**Drosophila melanogaster PHGPx – Glutathione peroxidase**

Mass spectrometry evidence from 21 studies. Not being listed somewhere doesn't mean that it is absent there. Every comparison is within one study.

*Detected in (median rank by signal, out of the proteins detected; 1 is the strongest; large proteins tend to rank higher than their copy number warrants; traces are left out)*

• whole body | #130 of 3100 (3 studies, 120 to 470)
• S2R+ cells | #150 of 4200 (1 study)
• head | #320 of 5300 (3 studies, 110 to 360)
• flight muscle | #220 of 2200 (1 study)
• testis | #350 of 5700 (1 study)
• embryo | #220 of 1600 (1 study)
• S2 cells | #290 of 1400 (1 study)
• S2 cells (Drosophila melanogaster with Cricket paralysis virus) | #310 of 1400 (1 study)
• midgut | #570 of 1400 (3 studies, 410 to 640)
• male accessory gland | #580 of 1500 (1 study)
• female reproductive tract | #1100 of 1700 (1 study)

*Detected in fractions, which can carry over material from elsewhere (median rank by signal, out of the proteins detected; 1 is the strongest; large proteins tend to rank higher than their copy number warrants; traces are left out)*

• S2 cells, lipid droplets | #90 of 4100 (1 study)
• L2-4 cells, membranes | #110 of 3900 (1 study)
• L2-4 cells, cytoplasm | #110 of 3300 (1 study)
• L2-4 cells, soluble nuclear extract | #180 of 3800 (1 study)
• L2-4 cells, chromatin | #180 of 3400 (1 study)
• L2-4 cells, final pellet | #210 of 3300 (1 study)
• brain, mitochondria | #260 of 2000 (1 study)
• Kc167 cells, nucleus | #770 of 3600 (1 study)

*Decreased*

• dissected guts of adult male Drosophila melanogaster; P. entomophila infection (16 h) vs uninfected: 1.5x (n=5)
• dissected guts of adult female Drosophila melanogaster; P. entomophila infection (16 h) vs uninfected: 2x (n=5)

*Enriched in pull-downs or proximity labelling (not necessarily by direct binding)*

• NeutrAvidin pull-downs of biotinylated proteins from fat body of Drosophila melanogaster larvae 6 h after wing imaginal disc ablation; Golgi Mgat2-TurboID vs cytosolic V5-TurboID labeling: 4.4x (n=3)

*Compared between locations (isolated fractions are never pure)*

• Drosophila melanogaster; jump muscle vs flight muscle: 1.4x lower (n=2)